## DTD1 D-aminoacyl-tRNA deacylase in Chlorocebus sabaeus

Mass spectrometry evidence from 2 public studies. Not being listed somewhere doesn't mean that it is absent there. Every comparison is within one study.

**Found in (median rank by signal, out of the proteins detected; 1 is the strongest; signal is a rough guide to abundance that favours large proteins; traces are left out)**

Vero E6 cells (Chlorocebus sabaeus with Severe acute respiratory syndrome coronavirus 2)	#2000 of 4300 (1 study)
Vero E6 cells	#2100 of 4000 (1 study)
COS-7 cells	#5000 of 7900 (1 study)